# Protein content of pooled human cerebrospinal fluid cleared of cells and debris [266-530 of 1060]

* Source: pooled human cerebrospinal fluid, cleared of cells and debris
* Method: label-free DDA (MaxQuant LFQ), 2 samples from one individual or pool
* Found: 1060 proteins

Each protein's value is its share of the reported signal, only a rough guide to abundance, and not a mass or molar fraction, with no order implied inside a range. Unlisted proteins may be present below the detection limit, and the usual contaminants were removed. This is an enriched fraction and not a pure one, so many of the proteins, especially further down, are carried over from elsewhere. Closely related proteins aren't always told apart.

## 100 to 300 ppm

| gene name | accession | protein name |
| --- | --- | --- |
| ADAM22 | Q9P0K1 | Disintegrin and metalloproteinase domain-containing protein 22 |
| ADAMTS1 | Q9UHI8 | A disintegrin and metalloproteinase with thrombospondin motifs 1 |
| APOC1 | P02654 | Apolipoprotein C-I |
| BPNT2 | Q9NX62 | Golgi-resident adenosine 3',5'-bisphosphate 3'-phosphatase |
| CADM2 | Q8N3J6 | Cell adhesion molecule 2 |
| CCN3 | P48745 | CCN family member 3 |
| CD55 | P08174 | Complement decay-accelerating factor |
| CLSTN3 | Q9BQT9 | Calsyntenin-3 |
| CNTNAP2 | Q9UHC6 | Contactin-associated protein-like 2 |
| COL1A2 | P08123 | Collagen alpha-2(I) chain |
| CPB2 | Q96IY4 | Carboxypeptidase B2 |
| CPQ | Q9Y646 | Carboxypeptidase Q |
| CTSL | P07711 | Procathepsin L |
| CUTA | O60888 | Protein CutA |
| DBI | P07108 | Acyl-CoA-binding protein |
| DCN | P07585 | Decorin |
| ECM2 | O94769 | Extracellular matrix protein 2 |
| EXTL2 | Q9UBQ6 | Exostosin-like 2 |
| FGFR1 | P11362 | Fibroblast growth factor receptor 1 |
| FMOD | Q06828 | Fibromodulin |
| GOLM1 | Q8NBJ4 | Golgi membrane protein 1 |
| GPR37L1 | O60883 | G-protein coupled receptor 37-like 1 |
| GRIA4 | P48058 | Glutamate receptor 4 |
| IGFALS | P35858 | Insulin-like growth factor-binding protein complex acid labile subunit |
| IGHV3-7 | P01780 | Immunoglobulin heavy variable 3-7 |
| KLKB1 | P03952 | Plasma kallikrein |
| L1CAM | P32004 | Neural cell adhesion molecule L1 |
| LAMB1 | P07942 | Laminin subunit beta-1 |
| LAMC1 | P11047 | Laminin subunit gamma-1 |
| LTBP4 | Q8N2S1 | Latent-transforming growth factor beta-binding protein 4 |
| LYZ | P61626 | Lysozyme C |
| MASP1 | P48740 | Mannan-binding lectin serine protease 1 |
| MCFD2 | Q8NI22 | Multiple coagulation factor deficiency protein 2 |
| MDH1 | P40925 | Malate dehydrogenase, cytoplasmic |
| MFAP4 | P55083 | Microfibril-associated glycoprotein 4 |
| NBL1 | P41271 | Neuroblastoma suppressor of tumorigenicity 1 |
| NID2 | Q14112 | Nidogen-2 |
| PRCP | P42785 | Lysosomal Pro-X carboxypeptidase |
| PRRT3 | Q5FWE3 | Proline-rich transmembrane protein 3 |
| PTPRD | P23468 | Receptor-type tyrosine-protein phosphatase delta |
| PTPRF | P10586 | Receptor-type tyrosine-protein phosphatase F |
| PTPRN | Q16849 | Receptor-type tyrosine-protein phosphatase-like N |
| QPCT | Q16769 | Glutaminyl-peptide cyclotransferase |
| RARRES2 | Q99969 | Retinoic acid receptor responder protein 2 |
| RNASE4 | P34096 | Ribonuclease 4 |
| ROBO1 | Q9Y6N7 | Roundabout homolog 1 |
| S1PR1 | P21453 | Sphingosine 1-phosphate receptor 1 |
| SELENBP1 | Q13228 | Methanethiol oxidase |
| SELENOP | P49908 | Selenoprotein P |
| SEMA3G | Q9NS98 | Semaphorin-3G |
| SERPINA5 | P05154 | Plasma serine protease inhibitor |
| SLITRK1 | Q96PX8 | SLIT and NTRK-like protein 1 |
| SORL1 | Q92673 | Sortilin-related receptor |
| SUSD5 | O60279 | Sushi domain-containing protein 5 |
| TCN2 | P20062 | Transcobalamin-2 |
| TNFRSF21 | O75509 | Tumor necrosis factor receptor superfamily member 21 |
| TNR | Q92752 | Tenascin-R |
| UBE2V1/UBE2V2 | Q13404 | Ubiquitin-conjugating enzyme E2 variant 1 |
| WFIKKN2 | Q8TEU8 | WAP, Kazal, immunoglobulin, Kunitz and NTR domain-containing protein 2 |

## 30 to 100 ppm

| gene | accession | protein name |
| --- | --- | --- |
| ACTC1/ACTG2/ACTA1/… | P68032 | Actin, alpha cardiac muscle 1 |
| ADAM10 | O14672 | Disintegrin and metalloproteinase domain-containing protein 10 |
| ADAMTS4 | O75173 | A disintegrin and metalloproteinase with thrombospondin motifs 4 |
| ADGRB2 | O60241 | Adhesion G protein-coupled receptor B2 |
| ADGRL3 | Q9HAR2 | Adhesion G protein-coupled receptor L3 |
| AEBP1 | Q8IUX7 | Adipocyte enhancer-binding protein 1 |
| APOB | P04114 | Apolipoprotein B-100 |
| APOC3 | P02656 | Apolipoprotein C-III |
| APOM | O95445 | Apolipoprotein M |
| ART3 | Q13508 | Ecto-ADP-ribosyltransferase 3 |
| ASAH1 | Q13510 | Acid ceramidase |
| ATP6AP2 | O75787 | Renin receptor |
| AXL | P30530 | Tyrosine-protein kinase receptor UFO |
| B3GALNT1 | O75752 | UDP-GalNAc:beta-1,3-N-acetylgalactosaminyltransferase 1 |
| BASP1 | P80723 | Brain acid soluble protein 1 |
| BCHE | P06276 | Cholinesterase |
| C1QA | P02745 | Complement C1q subcomponent subunit A |
| C1RL | Q9NZP8 | Complement C1r subcomponent-like protein |
| C4BPA | P04003 | C4b-binding protein alpha chain |
| CA1 | P00915 | Carbonic anhydrase 1 |
| CACHD1 | Q5VU97 | VWFA and cache domain-containing protein 1 |
| CACNA2D2 | Q9NY47 | Voltage-dependent calcium channel subunit alpha-2/delta-2 |
| CALB1 | P05937 | Calbindin |
| CALM1 | P62158 | Calmodulin |
| CAMK2A | Q9UQM7 | Calcium/calmodulin-dependent protein kinase type II subunit alpha |
| CANT1 | Q8WVQ1 | Soluble calcium-activated nucleotidase 1 |
| CARTPT | Q16568 | Cocaine- and amphetamine-regulated transcript protein |
| CBLN3 | Q6UW01 | Cerebellin-3 |
| CD109 | Q6YHK3 | CD109 antigen |
| CD99L2 | Q8TCZ2 | CD99 antigen-like protein 2 |
| CDH15 | P55291 | Cadherin-15 |
| CDH4 | P55283 | Cadherin-4 |
| CDH6 | P55285 | Cadherin-6 |
| CELSR2 | Q9HCU4 | Cadherin EGF LAG seven-pass G-type receptor 2 |
| CFHR2 | P36980 | Complement factor H-related protein 2 |
| CGREF1 | Q99674 | Cell growth regulator with EF hand domain protein 1 |
| CHRD | Q9H2X0 | Chordin |
| CHRDL1 | Q9BU40 | Chordin-like protein 1 |
| CNTN4 | Q8IWV2 | Contactin-4 |
| COL15A1 | P39059 | Collagen alpha-1(XV) chain |
| COL3A1 | P02461 | Collagen alpha-1(III) chain |
| COLEC12 | Q5KU26 | Collectin-12 |
| CPN2 | P22792 | Carboxypeptidase N subunit 2 |
| CPVL | Q9H3G5 | Probable serine carboxypeptidase CPVL |
| CRP | P02741 | C-reactive protein |
| CSF1 | P09603 | Macrophage colony-stimulating factor 1 |
| CSPG4 | Q6UVK1 | Chondroitin sulfate proteoglycan 4 |
| CSPG5 | O95196 | Chondroitin sulfate proteoglycan 5 |
| CTBS | Q01459 | Di-N-acetylchitobiase |
| CTSF | Q9UBX1 | Cathepsin F |
| CTSH | P09668 | Pro-cathepsin H |
| CTSZ | Q9UBR2 | Cathepsin Z |
| CYCS | P99999 | Cytochrome c |
| DCC | P43146 | Netrin receptor DCC |
| DNER | Q8NFT8 | Delta and Notch-like epidermal growth factor-related receptor |
| DPP7 | Q9UHL4 | Dipeptidyl peptidase 2 |
| DSC2 | Q02487 | Desmocollin-2 |
| EFEMP2 | O95967 | EGF-containing fibulin-like extracellular matrix protein 2 |
| ENO1 | P06733 | Alpha-enolase |
| ENO2 | P09104 | Gamma-enolase |
| ENPP5 | Q9UJA9 | Ectonucleotide pyrophosphatase/phosphodiesterase family member 5 |
| EPHB6 | O15197 | Ephrin type-B receptor 6 |
| F10 | P00742 | Coagulation factor X |
| F9 | P00740 | Coagulation factor IX |
| FBLN5 | Q9UBX5 | Fibulin-5 |
| FBN1 | P35555 | Fibrillin-1 |
| FETUB | Q9UGM5 | Fetuin-B |
| FGFR2 | P21802 | Fibroblast growth factor receptor 2 |
| FRZB | Q92765 | Secreted frizzled-related protein 3 |
| FSTL5 | Q8N475 | Follistatin-related protein 5 |
| FUCA1 | P04066 | Tissue alpha-L-fucosidase |
| FUCA2 | Q9BTY2 | Plasma alpha-L-fucosidase |
| GALNT2 | Q10471 | Polypeptide N-acetylgalactosaminyltransferase 2 |
| GALNT7 | Q86SF2 | N-acetylgalactosaminyltransferase 7 |
| GAPDH | P04406 | Glyceraldehyde-3-phosphate dehydrogenase |
| GAS6 | Q14393 | Growth arrest-specific protein 6 |
| GDA | Q9Y2T3 | Guanine deaminase |
| GDI1 | P31150 | Rab GDP dissociation inhibitor alpha |
| GFRA2 | O00451 | GDNF family receptor alpha-2 |
| GGH | Q92820 | Gamma-glutamyl hydrolase |
| GNPTG | Q9UJJ9 | N-acetylglucosamine-1-phosphotransferase subunit gamma |
| GOLIM4 | O00461 | Golgi integral membrane protein 4 |
| GPC1 | P35052 | Glypican-1 |
| GPLD1 | P80108 | Phosphatidylinositol-glycan-specific phospholipase D |
| GPR37 | O15354 | Prosaposin receptor GPR37 |
| GSTP1 | P09211 | Glutathione S-transferase P |
| H2AC14/H2AC12/H2AJ/… | Q99878 | Histone H2A type 1-J |
| H2BC13/H2BC14/H2BC15/… | Q99880 | Histone H2B type 1-L |
| HBD | P02042 | Hemoglobin subunit delta |
| HEXA | P06865 | Beta-hexosaminidase subunit alpha |
| HEXB | P07686 | Beta-hexosaminidase subunit beta |
| HPR | P00739 | Haptoglobin-related protein |
| HS6ST3 | Q8IZP7 | Heparan-sulfate 6-O-sulfotransferase 3 |
| HSP90B1 | P14625 | Endoplasmin |
| HSPA5 | P11021 | Endoplasmic reticulum chaperone BiP |
| HSPA8 | P11142 | Heat shock cognate 71 kDa protein |
| HYOU1 | Q9Y4L1 | Hypoxia up-regulated protein 1 |
| ICAM5 | Q9UMF0 | Intercellular adhesion molecule 5 |
| ICOSLG | O75144 | ICOS ligand |
| IDS | P22304 | Iduronate 2-sulfatase |
| IGFBP3 | P17936 | Insulin-like growth factor-binding protein 3 |
| IGFBP5 | P24593 | Insulin-like growth factor-binding protein 5 |
| IGHV1-2 | P23083 | Immunoglobulin heavy variable 1-2 |
| IGHV1-46 | P01743 | Immunoglobulin heavy variable 1-46 |
| IGHV4-34/IGHV4-59 | P06331 | Immunoglobulin heavy variable 4-34 |
| IGKV1D-12 | P01611 | Immunoglobulin kappa variable 1D-12 |
| IGKV1D-33 | P01593 | Immunoglobulin kappa variable 1D-33 |
| IGKV2D-28 | P01615 | Immunoglobulin kappa variable 2D-28 |
| IGKV3-15 | P01624 | Immunoglobulin kappa variable 3-15 |
| IGLV3-19 | P01714 | Immunoglobulin lambda variable 3-19 |
| INAFM2 | P0DMQ5 | Putative transmembrane protein INAFM2 |
| ITIH3 | Q06033 | Inter-alpha-trypsin inhibitor heavy chain H3 |
| ITM2B | Q9Y287 | Integral membrane protein 2B |
| JCHAIN | P01591 | Immunoglobulin J chain |
| KIT | P10721 | Mast/stem cell growth factor receptor Kit |
| LAMB2 | P55268 | Laminin subunit beta-2 |
| LAMP2 | P13473 | Lysosome-associated membrane glycoprotein 2 |
| LBP | P18428 | Lipopolysaccharide-binding protein |
| LCP1 | P13796 | Plastin-2 |
| LDHA | P00338 | L-lactate dehydrogenase A chain |
| LGALS1 | P09382 | Galectin-1 |
| LINGO1 | Q96FE5 | Leucine-rich repeat and immunoglobulin-like domain-containing nogo receptor-interacting protein 1 |
| LTBP2 | Q14767 | Latent-transforming growth factor beta-binding protein 2 |
| LYVE1 | Q9Y5Y7 | Lymphatic vessel endothelial hyaluronic acid receptor 1 |
| MAG | P20916 | Myelin-associated glycoprotein |
| MAN2A1 | Q16706 | Alpha-mannosidase 2 |
| MANBA | O00462 | Beta-mannosidase |
| MEGF10 | Q96KG7 | Multiple epidermal growth factor-like domains protein 10 |
| MFGE8 | Q08431 | Lactadherin |
| MINPP1 | Q9UNW1 | Multiple inositol polyphosphate phosphatase 1 |
| MMRN2 | Q9H8L6 | Multimerin-2 |
| MOG | Q16653 | Myelin-oligodendrocyte glycoprotein |
| MRC1 | P22897 | Macrophage mannose receptor 1 |
| MRC2 | Q9UBG0 | C-type mannose receptor 2 |
| MST1 | P26927 | Hepatocyte growth factor-like protein |
| NDRG2 | Q9UN36 | Protein NDRG2 |
| NECTIN1 | Q15223 | Nectin-1 |
| NICOL1 | Q5BLP8 | NELL2-interacting cell ontogeny regulator 1 |
| NPDC1 | Q9NQX5 | Neural proliferation differentiation and control protein 1 |
| NPTX2 | P47972 | Neuronal pentraxin-2 |
| NRN1 | Q9NPD7 | Neuritin |
| NRP1 | O14786 | Neuropilin-1 |
| NTRK2 | Q16620 | BDNF/NT-3 growth factors receptor |
| OAF | Q86UD1 | Out at first protein homolog |
| OLFML3 | Q9NRN5 | Olfactomedin-like protein 3 |
| PAPLN | O95428 | Papilin |
| PCDH1 | Q08174 | Protocadherin-1 |
| PCDHAC2 | Q9Y5I4 | Protocadherin alpha-C2 |
| PCDHGC5 | Q9Y5F6 | Protocadherin gamma-C5 |
| PCMT1 | P22061 | Protein-L-isoaspartate(D-aspartate) O-methyltransferase |
| PDGFB | P01127 | Platelet-derived growth factor subunit B |
| PGAM1 | P18669 | Phosphoglycerate mutase 1 |
| PGK1 | P00558 | Phosphoglycerate kinase 1 |
| PIANP | Q8IYJ0 | PILR alpha-associated neural protein |
| PLD3 | Q8IV08 | 5'-3' exonuclease PLD3 |
| PLOD1 | Q02809 | Procollagen-lysine,2-oxoglutarate 5-dioxygenase 1 |
| PLXDC1 | Q8IUK5 | Plexin domain-containing protein 1 |
| PODXL2 | Q9NZ53 | Podocalyxin-like protein 2 |
| PPIB | P23284 | Peptidyl-prolyl cis-trans isomerase B |
| PRAP1 | Q96NZ9 | Proline-rich acidic protein 1 |
| PRDX2 | P32119 | Peroxiredoxin-2 |
| PRELP | P51888 | Prolargin |
| PRG4 | Q92954 | Proteoglycan 4 |
| PRKCSH | P14314 | Glucosidase 2 subunit beta |
| PROC | P04070 | Vitamin K-dependent protein C |
| PROCR | Q9UNN8 | Endothelial protein C receptor |
| PTPRG | P23470 | Receptor-type tyrosine-protein phosphatase gamma |
| QDPR | P09417 | Dihydropteridine reductase |
| QSOX2 | Q6ZRP7 | Sulfhydryl oxidase 2 |
| RGMA | Q96B86 | Repulsive guidance molecule A |
| RGMB | Q6NW40 | Repulsive guidance molecule B |
| RNASE6 | Q93091 | Ribonuclease K6 |
| RTN4RL2 | Q86UN3 | Reticulon-4 receptor-like 2 |
| SDF4 | Q9BRK5 | 45 kDa calcium-binding protein |
| SELL | P14151 | L-selectin |
| SEMA3B | Q13214 | Semaphorin-3B |
| SEMA4B | Q9NPR2 | Semaphorin-4B |
| SEMA6D | Q8NFY4 | Semaphorin-6D |
| SGCE | O43556 | Epsilon-sarcoglycan |
| SHBG | P04278 | Sex hormone-binding globulin |
| SHISA5 | Q8N114 | Protein shisa-5 |
| SIAE | Q9HAT2 | Sialate O-acetylesterase |
| SLC39A10 | Q9ULF5 | Zinc transporter ZIP10 |
| SLC3A2 | P08195 | Amino acid transporter heavy chain SLC3A2 |
| SNED1 | Q8TER0 | Sushi, nidogen and EGF-like domain-containing protein 1 |
| SORCS1 | Q8WY21 | VPS10 domain-containing receptor SorCS1 |
| SORCS3 | Q9UPU3 | VPS10 domain-containing receptor SorCS3 |
| SPOCK3 | Q9BQ16 | Testican-3 |
| SPON1 | Q9HCB6 | Spondin-1 |
| SST | P61278 | Somatostatin |
| ST6GAL2 | Q96JF0 | Beta-galactoside alpha-2,6-sialyltransferase 2 |
| SULF2 | Q8IWU5 | Extracellular sulfatase Sulf-2 |
| TAGLN | Q01995 | Transgelin |
| TGFBR3 | Q03167 | Transforming growth factor beta receptor type 3 |
| TGOLN2 | O43493 | Trans-Golgi network integral membrane protein 2 |
| THBS2 | P35442 | Thrombospondin-2 |
| THBS4 | P35443 | Thrombospondin-4 |
| TMEM132D | Q14C87 | Transmembrane protein 132D |
| TMSB4X | P62328 | Thymosin beta-4 |
| TPI1 | P60174 | Triosephosphate isomerase |
| TYRO3 | Q06418 | Tyrosine-protein kinase receptor TYRO3 |
| VASN | Q6EMK4 | Vasorin |
| VCAM1 | P19320 | Vascular cell adhesion protein 1 |
| VSIG4 | Q9Y279 | V-set and immunoglobulin domain-containing protein 4 |
| VSTM2B | A6NLU5 | V-set and transmembrane domain-containing protein 2B |
| YWHAZ | P63104 | 14-3-3 protein zeta/delta |